glucan 1_3-beta-glucosidase (AFUA_1G11460), Aspergillus fumigatus

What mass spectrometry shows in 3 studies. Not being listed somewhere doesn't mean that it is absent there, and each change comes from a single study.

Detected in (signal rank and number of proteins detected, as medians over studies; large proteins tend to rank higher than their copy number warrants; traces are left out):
• mycelium  no. 350 of 1400 (2 studies, 140 to 560)

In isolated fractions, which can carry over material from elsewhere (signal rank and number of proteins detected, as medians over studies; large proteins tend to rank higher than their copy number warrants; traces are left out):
• conidia, cell surface  no. 52 of 230 (1 study)

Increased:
• tebuconazole (0.5 µg/mL, 24 h) vs untreated [mycelium of Aspergillus fumigatus ATCC 40014 grown in YPD broth]: 1.5× (n=3)